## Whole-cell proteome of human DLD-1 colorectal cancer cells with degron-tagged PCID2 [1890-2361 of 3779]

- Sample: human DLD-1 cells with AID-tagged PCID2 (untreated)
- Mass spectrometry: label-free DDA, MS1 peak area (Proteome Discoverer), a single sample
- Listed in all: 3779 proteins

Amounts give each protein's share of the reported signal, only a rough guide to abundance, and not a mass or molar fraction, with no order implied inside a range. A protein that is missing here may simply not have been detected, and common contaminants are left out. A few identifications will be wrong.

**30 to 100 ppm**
gene_name	accession	description
ABHD14B	Q96IU4	Putative protein-lysine deacylase ABHD14B
ADAM10	O14672	Disintegrin and metalloproteinase domain-containing protein 10
CD55	P08174	Complement decay-accelerating factor
CKS1B	P61024	Cyclin-dependent kinases regulatory subunit 1
CLINT1	Q14677	Clathrin interactor 1
CLN6	Q9NWW5	Ceroid-lipofuscinosis neuronal protein 6
CLUH	O75153	Clustered mitochondria protein homolog
COPS7A	Q9UBW8	COP9 signalosome complex subunit 7a
CSTF3	Q12996	Cleavage stimulation factor subunit 3
DAG1	Q14118	Dystroglycan 1
DIABLO	Q9NR28	Diablo IAP-binding mitochondrial protein
DNAJC2	Q99543	DnaJ homolog subfamily C member 2
EIF2B2	P49770	Translation initiation factor eIF2B subunit beta
ELMOD2	Q8IZ81	ELMO domain-containing protein 2
FAHD1	Q6P587	Oxaloacetate tautomerase FAHD1, mitochondrial
FNDC3A	Q9Y2H6	Fibronectin type-III domain-containing protein 3A
GCC2	Q8IWJ2	GRIP and coiled-coil domain-containing protein 2
KDM1A	O60341	Lysine-specific histone demethylase 1A
LPP	Q93052	Lipoma-preferred partner
LSM1	O15116	U6 snRNA-associated Sm-like protein LSm1
LSM8	O95777	U6 snRNA-associated Sm-like protein LSm8
MAP4	P27816	Microtubule-associated protein 4
MRPL3	P09001	Large ribosomal subunit protein uL3m
MRPL44	Q9H9J2	Large ribosomal subunit protein mL44
MRPS7	Q9Y2R9	Small ribosomal subunit protein uS7m
NCSTN	Q92542	Nicastrin
NDUFAF3	Q9BU61	NADH dehydrogenase [ubiquinone] 1 alpha subcomplex assembly factor 3
NDUFS5	O43920	NADH dehydrogenase [ubiquinone] iron-sulfur protein 5
NOL11	Q9H8H0	Nucleolar protein 11
NXF1	Q9UBU9	Nuclear RNA export factor 1
NXN	Q6DKJ4	Nucleoredoxin
OSTF1	Q92882	Osteoclast-stimulating factor 1
PDCD4	Q53EL6	Programmed cell death protein 4
PITPNB	P48739	Phosphatidylinositol transfer protein beta isoform
PLOD2	O00469	Procollagen-lysine,2-oxoglutarate 5-dioxygenase 2
PPIL1	Q9Y3C6	Peptidyl-prolyl cis-trans isomerase-like 1
PTK7	Q13308	Inactive tyrosine-protein kinase 7
RNASET2	O00584	Ribonuclease T2
RRP9	O43818	U3 small nucleolar RNA-interacting protein 2
SEC24A	O95486	Protein transport protein Sec24A
SEPTIN10	Q9P0V9	Septin-10
SH3GLB2	Q9NR46	Endophilin-B2
SIN3A	Q96ST3	Paired amphipathic helix protein Sin3a
SKIC8	Q9GZS3	Superkiller complex protein 8
SRSF4	Q08170	Serine/arginine-rich splicing factor 4
STAT3	P40763	Signal transducer and activator of transcription 3
TACO1	Q9BSH4	Translational activator of cytochrome c oxidase 1
TIMM9	Q9Y5J7	Mitochondrial import inner membrane translocase subunit Tim9
TOP2B	Q02880	DNA topoisomerase 2-beta
TTC1	Q99614	Tetratricopeptide repeat protein 1
TXN2	Q99757	Thioredoxin, mitochondrial
UTP18	Q9Y5J1	U3 small nucleolar RNA-associated protein 18 homolog
WDR75	Q8IWA0	WD repeat-containing protein 75
XAB2	Q9HCS7	Pre-mRNA-splicing factor SYF1
YBX3	P16989	Y-box-binding protein 3
YLPM1	P49750	YLP motif-containing protein 1

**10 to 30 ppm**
symbol	accession	description
AAAS	Q9NRG9	Aladin
ABCC4	O15439	ATP-binding cassette sub-family C member 4
ACSF2	Q96CM8	Medium-chain acyl-CoA ligase ACSF2, mitochondrial
ACTR1B	P42025	Beta-centractin
ADAM9	Q13443	Disintegrin and metalloproteinase domain-containing protein 9
ADNP	Q9H2P0	Activity-dependent neuroprotector homeobox protein
AIDA	Q96BJ3	Axin interactor, dorsalization-associated protein
AIFM2	Q9BRQ8	Ferroptosis suppressor protein 1
AK4	P27144	Adenylate kinase 4, mitochondrial
AKAP8L	Q9ULX6	A-kinase anchor protein 8-like
AKR7A2	O43488	Aflatoxin B1 aldehyde reductase member 2
ANKFY1	Q9P2R3	Rabankyrin-5
ANLN	Q9NQW6	Anillin
AP1M1	Q9BXS5	AP-1 complex subunit mu-1
AP3M1	Q9Y2T2	AP-3 complex subunit mu-1
ARF3	P61204	ADP-ribosylation factor 3
ARFGAP2	Q8N6H7	ADP-ribosylation factor GTPase-activating protein 2
ARGLU1	Q9NWB6	Arginine and glutamate-rich protein 1
ARHGAP1	Q07960	Rho GTPase-activating protein 1
ARHGEF16	Q5VV41	Rho guanine nucleotide exchange factor 16
ARL1	P40616	ADP-ribosylation factor-like protein 1
ARL8B	Q9NVJ2	ADP-ribosylation factor-like protein 8B
ARMC6	Q6NXE6	Armadillo repeat-containing protein 6
ARMT1	Q9H993	Damage-control phosphatase ARMT1
ARRB1	P49407	Beta-arrestin-1
ASMTL	O95671	Probable bifunctional dTTP/UTP pyrophosphatase/methyltransferase protein
ATP5MK	Q96IX5	ATP synthase F(0) complex subunit k, mitochondrial
AUP1	Q9Y679	Lipid droplet-regulating VLDL assembly factor AUP1
BAIAP2L1	Q9UHR4	BAR/IMD domain-containing adapter protein 2-like 1
BAX	Q07812	Apoptosis regulator BAX
BCAM	P50895	Basal cell adhesion molecule
BDH2	Q9BUT1	Dehydrogenase/reductase SDR family member 6
BID	P55957	BH3-interacting domain death agonist
BMS1	Q14692	Ribosome biogenesis protein BMS1 homolog
BPNT1	O95861	3'(2'),5'-bisphosphate nucleotidase 1
BRI3BP	Q8WY22	BRI3-binding protein
BRK1	Q8WUW1	Protein BRICK1
C11orf54	Q9H0W9	Ester hydrolase C11orf54
C11orf98	E9PRG8	Uncharacterized protein C11orf98
C12orf57	Q99622	Protein C10
CAB39	Q9Y376	Calcium-binding protein 39
CASP3	P42574	Caspase-3
CCDC134	Q9H6E4	Coiled-coil domain-containing protein 134
CD276	Q5ZPR3	CD276 antigen
CDC42BPA	Q5VT25	Serine/threonine-protein kinase MRCK alpha
CDC42BPB	Q9Y5S2	Serine/threonine-protein kinase MRCK beta
CDK2	P24941	Cyclin-dependent kinase 2
CDK9	P50750	Cyclin-dependent kinase 9
CERS2	Q96G23	Ceramide synthase 2
CHAF1B	Q13112	Chromatin assembly factor 1 subunit B
CHMP1A	Q9HD42	Charged multivesicular body protein 1a
CHMP5	Q9NZZ3	Charged multivesicular body protein 5
CHP1	Q99653	Calcineurin B homologous protein 1
CIAO2B	Q9Y3D0	Cytosolic iron-sulfur assembly component 2B
CIZ1	Q9ULV3	Cip1-interacting zinc finger protein
CLIP1	P30622	CAP-Gly domain-containing linker protein 1
CLP1	Q92989	Polyribonucleotide 5'-hydroxyl-kinase Clp1
CLPTM1	O96005	Putative lipid scramblase CLPTM1
CMBL	Q96DG6	Carboxymethylenebutenolidase homolog
CNOT9	Q92600	CCR4-NOT transcription complex subunit 9
CNPY3	Q9BT09	Protein canopy homolog 3
COMTD1	Q86VU5	Catechol O-methyltransferase domain-containing protein 1
COPS7B	Q9H9Q2	COP9 signalosome complex subunit 7b
COX20	Q5RI15	Cytochrome c oxidase assembly protein COX20, mitochondrial
COX7C	P15954	Cytochrome c oxidase subunit 7C, mitochondrial
CPSF1	Q10570	Cleavage and polyadenylation specificity factor subunit 1
CRAT	P43155	Carnitine O-acetyltransferase
CREG1	O75629	Protein CREG1
CRYZL1	O95825	Quinone oxidoreductase-like protein 1
CTSA	P10619	Lysosomal protective protein
CUL4A	Q13619	Cullin-4A
CWC15	Q9P013	Spliceosome-associated protein CWC15 homolog
DCTD	P32321	Deoxycytidylate deaminase
DCUN1D5	Q9BTE7	DCN1-like protein 5
DDT	P30046	D-dopachrome decarboxylase
DDX20	Q9UHI6	Probable ATP-dependent RNA helicase DDX20
DDX54	Q8TDD1	ATP-dependent RNA helicase DDX54
DDX56	Q9NY93	Probable ATP-dependent RNA helicase DDX56
DENR	O43583	Density-regulated protein
DHX16	O60231	Pre-mRNA-splicing factor ATP-dependent RNA helicase DHX16
DHX29	Q7Z478	ATP-dependent RNA helicase DHX29
DHX36	Q9H2U1	ATP-dependent DNA/RNA helicase DHX36
DNAAF10	Q96MX6	Dynein axonemal assembly factor 10
DNAJC11	Q9NVH1	DnaJ homolog subfamily C member 11
DNAJC19	Q96DA6	Mitochondrial import inner membrane translocase subunit TIM14
DNASE2	O00115	Deoxyribonuclease-2-alpha
DPF2	Q92785	Zinc finger protein ubi-d4
DPP7	Q9UHL4	Dipeptidyl peptidase 2
DRAP1	Q14919	Dr1-associated corepressor
DUSP12	Q9UNI6	Dual specificity protein phosphatase 12
DUSP3	P51452	Dual specificity protein phosphatase 3
DYNLL2	Q96FJ2	Dynein light chain 2, cytoplasmic
DYNLRB1	Q9NP97	Dynein light chain roadblock-type 1
DYNLT1	P63172	Dynein light chain Tctex-type 1
EFL1	Q7Z2Z2	Elongation factor-like GTPase 1
EGFR	P00533	Epidermal growth factor receptor
EIF1AX	P47813	Eukaryotic translation initiation factor 1A, X-chromosomal
EIF2B4	Q9UI10	Translation initiation factor eIF2B subunit delta
EIF3C	Q99613	Eukaryotic translation initiation factor 3 subunit C
ELP2	Q6IA86	Elongator complex protein 2
EMC2	Q15006	ER membrane protein complex subunit 2
EMC4	Q5J8M3	ER membrane protein complex subunit 4
EMC6	Q9BV81	ER membrane protein complex subunit 6
EMC7	Q9NPA0	Endoplasmic reticulum membrane protein complex subunit 7
EMC8	O43402	ER membrane protein complex subunit 8
ERLIN1	O75477	Erlin-1
ESRP2	Q9H6T0	Epithelial splicing regulatory protein 2
ESYT2	A0FGR8	Extended synaptotagmin-2
EXOSC1	Q9Y3B2	Exosome complex component CSL4
EXOSC7	Q15024	Exosome complex component RRP42
EXOSC9	Q06265	Exosome complex component RRP45
F3	P13726	Tissue factor
FAF1	Q9UNN5	FAS-associated factor 1
FAM162A	Q96A26	Protein FAM162A
FAR1	Q8WVX9	Fatty acyl-CoA reductase 1
FIP1L1	Q6UN15	Pre-mRNA 3'-end-processing factor FIP1
FIS1	Q9Y3D6	Mitochondrial fission 1 protein
FKBP11	Q9NYL4	Peptidyl-prolyl cis-trans isomerase FKBP11
FKBP9	O95302	Peptidyl-prolyl cis-trans isomerase FKBP9
FMR1	Q06787	Fragile X messenger ribonucleoprotein 1
GAA	P10253	Lysosomal alpha-glucosidase
GALNT2	Q10471	Polypeptide N-acetylgalactosaminyltransferase 2
GATAD2A	Q86YP4	Transcriptional repressor p66-alpha
GATAD2B	Q8WXI9	Transcriptional repressor p66-beta
GATC	O43716	Glutamyl-tRNA(Gln) amidotransferase subunit C, mitochondrial
GATD1	Q8NB37	Glutamine amidotransferase-like class 1 domain-containing protein 1
GBA1	P04062	Lysosomal acid glucosylceramidase
GBE1	Q04446	1,4-alpha-glucan-branching enzyme
GCAT	O75600	2-amino-3-ketobutyrate coenzyme A ligase, mitochondrial
GCSH	P23434	Glycine cleavage system H protein, mitochondrial
GDAP1	Q8TB36	Ganglioside-induced differentiation-associated protein 1
GEMIN4	P57678	Gem-associated protein 4
GID8	Q9NWU2	Glucose-induced degradation protein 8 homolog
GIGYF2	Q6Y7W6	GRB10-interacting GYF protein 2
GINS3	Q9BRX5	DNA replication complex GINS protein PSF3
GLA	P06280	Alpha-galactosidase A
GLMN	Q92990	Glomulin
GLRX5	Q86SX6	Glutaredoxin-related protein 5, mitochondrial
GM2A	P17900	Ganglioside GM2 activator
GNA13	Q14344	Guanine nucleotide-binding protein subunit alpha-13
GOLGA3	Q08378	Golgin subfamily A member 3
GPATCH4	Q5T3I0	G patch domain-containing protein 4
GPKOW	Q92917	G-patch domain and KOW motifs-containing protein
GPX8	Q8TED1	Probable glutathione peroxidase 8
GRIPAP1	Q4V328	GRIP1-associated protein 1
GTF3C1	Q12789	General transcription factor 3C polypeptide 1
GUK1	Q16774	Guanylate kinase
H3C1	P68431	Histone H3.1
HACD2	Q6Y1H2	Very-long-chain (3R)-3-hydroxyacyl-CoA dehydratase 2
HCCS	P53701	Holocytochrome c-type synthase
HDDC2	Q7Z4H3	5'-deoxynucleotidase HDDC2
HECTD1	Q9ULT8	E3 ubiquitin-protein ligase HECTD1
HELLS	Q9NRZ9	Lymphoid-specific helicase
HOOK1	Q9UJC3	Protein Hook homolog 1
HSP90AA2P	Q14568	Heat shock protein HSP 90-alpha A2
HTRA2	O43464	Serine protease HTRA2, mitochondrial
ICAM1	P05362	Intercellular adhesion molecule 1
IMPA1	P29218	Inositol monophosphatase 1
IMPDH1	P20839	Inosine-5'-monophosphate dehydrogenase 1
INTS3	Q68E01	Integrator complex subunit 3
IPO8	O15397	Importin-8
IRGQ	Q8WZA9	Immunity-related GTPase family Q protein
ISOC2	Q96AB3	Isochorismatase domain-containing protein 2
IST1	P53990	IST1 homolog
IVD	P26440	Isovaleryl-CoA dehydrogenase, mitochondrial
JMJD6	Q6NYC1	Bifunctional arginine demethylase and lysyl-hydroxylase JMJD6
KIF2C	Q99661	Kinesin-like protein KIF2C
KLC2	Q9H0B6	Kinesin light chain 2
LAMB1	P07942	Laminin subunit beta-1
LAMTOR2	Q9Y2Q5	Ragulator complex protein LAMTOR2
LAMTOR3	Q9UHA4	Ragulator complex protein LAMTOR3
LARP1	Q6PKG0	La-related protein 1
LARS2	Q15031	Leucine--tRNA ligase, mitochondrial
LAS1L	Q9Y4W2	Ribosomal biogenesis protein LAS1L
LLPH	Q9BRT6	Protein LLP homolog
LPCAT1	Q8NF37	Lysophosphatidylcholine acyltransferase 1
LRBA	P50851	Lipopolysaccharide-responsive and beige-like anchor protein
LRRC40	Q9H9A6	Leucine-rich repeat-containing protein 40
LUC7L	Q9NQ29	Putative RNA-binding protein Luc7-like 1
LUZP1	Q86V48	Leucine zipper protein 1
LYAR	Q9NX58	Cell growth-regulating nucleolar protein
LYPLA2	O95372	Acyl-protein thioesterase 2
LYPLAL1	Q5VWZ2	Lysophospholipase-like protein 1
MAL2	Q969L2	Protein MAL2
MAP2K2	P36507	Dual specificity mitogen-activated protein kinase kinase 2
MAPK14	Q16539	Mitogen-activated protein kinase 14
MESD	Q14696	LRP chaperone MESD
MFAP1	P55081	Microfibrillar-associated protein 1
MGMT	P16455	Methylated-DNA--protein-cysteine methyltransferase
MPI	P34949	Mannose-6-phosphate isomerase
MPRIP	Q6WCQ1	Myosin phosphatase Rho-interacting protein
MRE11	P49959	Double-strand break repair protein MRE11
MRPL11	Q9Y3B7	Large ribosomal subunit protein uL11m
MRPL14	Q6P1L8	Large ribosomal subunit protein uL14m
MRPL17	Q9NRX2	Large ribosomal subunit protein bL17m
MRPL19	P49406	Large ribosomal subunit protein bL19m
MRPL2	Q5T653	Large ribosomal subunit protein uL2m
MRPL21	Q7Z2W9	Large ribosomal subunit protein bL21m
MRPL43	Q8N983	Large ribosomal subunit protein mL43
MRPL47	Q9HD33	Large ribosomal subunit protein uL29m
MRPL58	Q14197	Large ribosomal subunit protein mL62
MRPS11	P82912	Small ribosomal subunit protein uS11m
MRPS16	Q9Y3D3	Small ribosomal subunit protein bS16m
MRPS18B	Q9Y676	Small ribosomal subunit protein mS40
MRPS27	Q92552	Small ribosomal subunit protein mS27
MRPS28	Q9Y2Q9	Small ribosomal subunit protein bS1m
MRPS35	P82673	Small ribosomal subunit protein mS35
MSI2	Q96DH6	RNA-binding protein Musashi homolog 2
MT1E	P04732	Metallothionein-1E
MTX1	Q13505	Metaxin-1
MTX2	O75431	Metaxin-2
MUC5AC	P98088	Mucin-5AC
MVK	Q03426	Mevalonate kinase
MYO18A	Q92614	Unconventional myosin-XVIIIa
NAPG	Q99747	Gamma-soluble NSF attachment protein
NARS2	Q96I59	Asparaginyl-tRNA synthetase
NDC1	Q9BTX1	Nucleoporin NDC1
NDRG3	Q9UGV2	Protein NDRG3
NDUFA12	Q9UI09	NADH dehydrogenase [ubiquinone] 1 alpha subcomplex subunit 12
NDUFAF4	Q9P032	NADH dehydrogenase [ubiquinone] 1 alpha subcomplex assembly factor 4
NDUFB1	O75438	NADH dehydrogenase [ubiquinone] 1 beta subcomplex subunit 1
NDUFB11	Q9NX14	NADH dehydrogenase [ubiquinone] 1 beta subcomplex subunit 11, mitochondrial
NDUFB5	O43674	NADH dehydrogenase [ubiquinone] 1 beta subcomplex subunit 5, mitochondrial
NDUFB8	O95169	NADH dehydrogenase [ubiquinone] 1 beta subcomplex subunit 8, mitochondrial
NDUFV2	P19404	NADH dehydrogenase [ubiquinone] flavoprotein 2, mitochondrial
NFKB1	P19838	Nuclear factor NF-kappa-B p105 subunit
NFU1	Q9UMS0	NFU1 iron-sulfur cluster scaffold homolog, mitochondrial
NHLRC3	Q5JS37	NHL repeat-containing protein 3
NIPSNAP2	O75323	Protein NipSnap homolog 2
NKRF	O15226	NF-kappa-B-repressing factor
NLRP2	Q9NX02	NACHT, LRR and PYD domains-containing protein 2
NOL3	O60936	Nucleolar protein 3
NOP16	Q9Y3C1	Nucleolar protein 16
NPTN	Q9Y639	Neuroplastin
NRBP1	Q9UHY1	Nuclear receptor-binding protein
NUBP1	P53384	Cytosolic Fe-S cluster assembly factor NUBP1
NUCB1	Q02818	Nucleobindin-1
NUDCD2	Q8WVJ2	NudC domain-containing protein 2
NUDCD3	Q8IVD9	NudC domain-containing protein 3
NUDT19	A8MXV4	Acyl-coenzyme A diphosphatase NUDT19
NUFIP2	Q7Z417	FMR1-interacting protein NUFIP2
NUP107	P57740	Nuclear pore complex protein Nup107
NUP160	Q12769	Nuclear pore complex protein Nup160
NUP188	Q5SRE5	Nucleoporin NUP188
NUP35	Q8NFH5	Nucleoporin NUP35
P4HA2	O15460	Prolyl 4-hydroxylase subunit alpha-2
PAIP2	Q9BPZ3	Polyadenylate-binding protein-interacting protein 2
PAPSS2	O95340	Bifunctional 3'-phosphoadenosine 5'-phosphosulfate synthase 2
PBDC1	Q9BVG4	Protein PBDC1
PCBP3	P57721	Poly(rC)-binding protein 3
PCCB	P05166	Propionyl-CoA carboxylase beta chain, mitochondrial
PCYT1A	P49585	Choline-phosphate cytidylyltransferase A
PDLIM7	Q9NR12	PDZ and LIM domain protein 7
PEX14	O75381	Peroxisomal membrane protein PEX14
PFDN4	Q9NQP4	Prefoldin subunit 4
PHAX	Q9H814	Phosphorylated adapter RNA export protein
PHF6	Q8IWS0	PHD finger protein 6
PIH1D1	Q9NWS0	PIH1 domain-containing protein 1
PIK3C2A	O00443	Phosphatidylinositol 4-phosphate 3-kinase C2 domain-containing subunit alpha
PIN4	Q9Y237	Peptidyl-prolyl cis-trans isomerase NIMA-interacting 4
PKN2	Q16513	Serine/threonine-protein kinase N2
PLCB3	Q01970	1-phosphatidylinositol 4,5-bisphosphate phosphodiesterase beta-3
PLPBP	O94903	Pyridoxal phosphate homeostasis protein
PMM2	O15305	Phosphomannomutase 2
PNKP	Q96T60	Bifunctional polynucleotide phosphatase/kinase
PNO1	Q9NRX1	RNA-binding protein PNO1
POLDIP2	Q9Y2S7	Polymerase delta-interacting protein 2
POLDIP3	Q9BY77	Polymerase delta-interacting protein 3
POLR1A	O95602	DNA-directed RNA polymerase I subunit RPA1
POLR2H	P52434	DNA-directed RNA polymerases I, II, and III subunit RPABC3
PPCS	Q9HAB8	Phosphopantothenate--cysteine ligase
PPFIBP1	Q86W92	Liprin-beta-1
PPHLN1	Q8NEY8	Periphilin-1
PPM1A	P35813	Protein phosphatase 1A
PPM1B	O75688	Protein phosphatase 1B
PPP1R7	Q15435	Protein phosphatase 1 regulatory subunit 7
PPP1R8	Q12972	Nuclear inhibitor of protein phosphatase 1
PPP2R5C	Q13362	Serine/threonine-protein phosphatase 2A 56 kDa regulatory subunit gamma isoform
PPP2R5E	Q16537	Serine/threonine-protein phosphatase 2A 56 kDa regulatory subunit epsilon isoform
PPP3CA	Q08209	Protein phosphatase 3 catalytic subunit alpha
PPP4R1	Q8TF05	Serine/threonine-protein phosphatase 4 regulatory subunit 1
PPP6R3	Q5H9R7	Serine/threonine-protein phosphatase 6 regulatory subunit 3
PPWD1	Q96BP3	Peptidylprolyl isomerase domain and WD repeat-containing protein 1
PRAF2	O60831	PRA1 family protein 2
PRKACA	P17612	cAMP-dependent protein kinase catalytic subunit alpha
PRMT3	O60678	Protein arginine N-methyltransferase 3
PRP4K	Q13523	Serine/threonine-protein kinase PRP4 homolog
PRSS8	Q16651	Prostasin
PRTFDC1	Q9NRG1	Phosphoribosyltransferase domain-containing protein 1
PSMG1	O95456	Proteasome assembly chaperone 1
PTGFRN	Q9P2B2	Prostaglandin F2 receptor negative regulator
PTMS	P20962	Parathymosin
PTTG1IP	P53801	Pituitary tumor-transforming gene 1 protein-interacting protein
PUM1	Q14671	Pumilio homolog 1
PUS7	Q96PZ0	Pseudouridylate synthase 7 homolog
PVR	P15151	Poliovirus receptor
PYCR3	Q53H96	Pyrroline-5-carboxylate reductase 3
PYGB	P11216	Glycogen phosphorylase, brain form
QRSL1	Q9H0R6	Glutamyl-tRNA(Gln) amidotransferase subunit A, mitochondrial
RAB13	P51153	Ras-related protein Rab-13
RAB5B	P61020	Ras-related protein Rab-5B
RABGGTB	P53611	Geranylgeranyl transferase type-2 subunit beta
RABL6	Q3YEC7	Rab-like protein 6
RALA	P11233	Ras-related protein Ral-A
RBM15	Q96T37	RNA-binding protein 15
RBMS2	Q15434	RNA-binding motif, single-stranded-interacting protein 2
RCL1	Q9Y2P8	RNA 3'-terminal phosphate cyclase-like protein
RCOR1	Q9UKL0	REST corepressor 1
RDH14	Q9HBH5	Retinol dehydrogenase 14
RELCH	Q9P260	RAB11-binding protein RELCH
REPS1	Q96D71	RalBP1-associated Eps domain-containing protein 1
RHOF	Q9HBH0	Rho-related GTP-binding protein RhoF
RIDA	P52758	2-iminobutanoate/2-iminopropanoate deaminase
RIOX2	Q8IUF8	Ribosomal oxygenase 2
RMDN1	Q96DB5	Regulator of microtubule dynamics protein 1
RNASEH2C	Q8TDP1	Ribonuclease H2 subunit C
RNF40	O75150	E3 ubiquitin-protein ligase BRE1B
RP2	O75695	Protein XRP2
RPIA	P49247	Ribose-5-phosphate isomerase
RPL7L1	Q6DKI1	Ribosomal protein uL30-like
RPRD2	Q5VT52	Regulation of nuclear pre-mRNA domain-containing protein 2
RPS27L	Q71UM5	Ribosomal protein eS27-like
RPS6KA3	P51812	Ribosomal protein S6 kinase alpha-3
RRBP1	Q9P2E9	Ribosome-binding protein 1
RTN3	O95197	Reticulon-3
S100A13	Q99584	Protein S100-A13
SARG	Q9BW04	Specifically androgen-regulated gene protein
SART1	O43290	U4/U6.U5 tri-snRNP-associated protein 1
SCAMP4	Q969E2	Secretory carrier-associated membrane protein 4
SCO1	O75880	Protein SCO1 homolog, mitochondrial
SCYL1	Q96KG9	N-terminal kinase-like protein
SDHB	P21912	Succinate dehydrogenase [ubiquinone] iron-sulfur subunit, mitochondrial
SEC11A	P67812	Signal peptidase complex catalytic subunit SEC11A
SEC24D	O94855	Protein transport protein Sec24D
SEH1L	Q96EE3	Nucleoporin SEH1
SEPTIN8	Q92599	Septin-8
SETD7	Q8WTS6	Histone-lysine N-methyltransferase SETD7
SFXN3	Q9BWM7	Sideroflexin-3
SH3GLB1	Q9Y371	Endophilin-B1
SIL1	Q9H173	Nucleotide exchange factor SIL1
SLTM	Q9NWH9	SAFB-like transcription modulator
SMPDL3B	Q92485	Acid sphingomyelinase-like phosphodiesterase 3b
SNAP23	O00161	Synaptosomal-associated protein 23
SNTB1	Q13884	Beta-1-syntrophin
SNX9	Q9Y5X1	Sorting nexin-9
SOX9	P48436	Transcription factor SOX-9
SP1	P08047	Transcription factor Sp1
SPAG9	O60271	C-Jun-amino-terminal kinase-interacting protein 4
SPTLC2	O15270	Serine palmitoyltransferase 2
SRP19	P09132	Signal recognition particle 19 kDa protein
SRPK1	Q96SB4	SRSF protein kinase 1
SRRM1	Q8IYB3	Serine/arginine repetitive matrix protein 1
STAM	Q92783	Signal transducing adapter molecule 1
STAMBP	O95630	STAM-binding protein
STARD10	Q9Y365	START domain-containing protein 10
STAU1	O95793	Double-stranded RNA-binding protein Staufen homolog 1
STIM1	Q13586	Stromal interaction molecule 1
STK24	Q9Y6E0	Serine/threonine-protein kinase 24
STK26	Q9P289	Serine/threonine-protein kinase 26
STX4	Q12846	Syntaxin-4
SUMO3	P55854	Small ubiquitin-related modifier 3
SVIL	O95425	Supervillin
TACC1	O75410	Transforming acidic coiled-coil-containing protein 1
TAPBP	O15533	Tapasin
TARS2	Q9BW92	Threonine--tRNA ligase, mitochondrial
TBC1D4	O60343	TBC1 domain family member 4
TBCE	Q15813	Tubulin-specific chaperone E
THOC1	Q96FV9	THO complex subunit 1
THOC3	Q96J01	THO complex subunit 3
TIMM10	P62072	Mitochondrial import inner membrane translocase subunit Tim10
TIPRL	O75663	TIP41-like protein
TMA7	Q9Y2S6	Translation machinery-associated protein 7
TMED4	Q7Z7H5	Transmembrane emp24 domain-containing protein 4
TMEM205	Q6UW68	Transmembrane protein 205
TMX2	Q9Y320	Thioredoxin-related transmembrane protein 2
TMX3	Q96JJ7	Protein disulfide-isomerase TMX3
TNS3	Q68CZ2	Tensin-3
TOMM7	Q9P0U1	Mitochondrial import receptor subunit TOM7 homolog
TP53BP1	Q12888	TP53-binding protein 1
TPBG	Q13641	Trophoblast glycoprotein
TPD52L1	Q16890	Tumor protein D53
TPX2	Q9ULW0	Targeting protein for Xklp2
TRIM16	O95361	Tripartite motif-containing protein 16
TRIP6	Q15654	Thyroid receptor-interacting protein 6
TRIR	Q9BQ61	Telomerase RNA component interacting RNase
TRMT1	Q9NXH9	tRNA (guanine(26)-N(2))-dimethyltransferase
TRMT1L	Q7Z2T5	tRNA (guanine(27)-N(2))-dimethyltransferase
TRMT61A	Q96FX7	tRNA (adenine(58)-N(1))-methyltransferase catalytic subunit TRMT61A
TSG101	Q99816	Tumor susceptibility gene 101 protein
TSPAN1	O60635	Tetraspanin-1
TTC19	Q6DKK2	Tetratricopeptide repeat protein 19, mitochondrial
TXNDC9	O14530	Thioredoxin domain-containing protein 9
UBE2G2	P60604	Ubiquitin-conjugating enzyme E2 G2
UBE2L3	P68036	Ubiquitin-conjugating enzyme E2 L3
UBL5	Q9BZL1	Ubiquitin-like protein 5
UBXN4	Q92575	UBX domain-containing protein 4
UHRF1	Q96T88	E3 ubiquitin-protein ligase UHRF1
UTP3	Q9NQZ2	Something about silencing protein 10
UTP6	Q9NYH9	U3 small nucleolar RNA-associated protein 6 homolog
VPS28	Q9UK41	Vacuolar protein sorting-associated protein 28 homolog
VPS45	Q9NRW7	Vacuolar protein sorting-associated protein 45
VPS4A	Q9UN37	Vacuolar protein sorting-associated protein 4A
VPS4B	O75351	Vacuolar protein sorting-associated protein 4B
VWA8	A3KMH1	von Willebrand factor A domain-containing protein 8
WASF2	Q9Y6W5	Actin-binding protein WASF2
WDHD1	O75717	WD repeat and HMG-box DNA-binding protein 1
WDR18	Q9BV38	WD repeat-containing protein 18
WDR26	Q9H7D7	WD repeat-containing protein 26
WTAP	Q15007	Pre-mRNA-splicing regulator WTAP
XPO4	Q9C0E2	Exportin-4
XRCC1	P18887	DNA repair protein XRCC1
YARS2	Q9Y2Z4	Tyrosine--tRNA ligase, mitochondrial
YIPF3	Q9GZM5	Protein YIPF3
ZC3H13	Q5T200	Zinc finger CCCH domain-containing protein 13
ZPR1	O75312	Zinc finger protein ZPR1
ZRANB2	O95218	Zinc finger Ran-binding domain-containing protein 2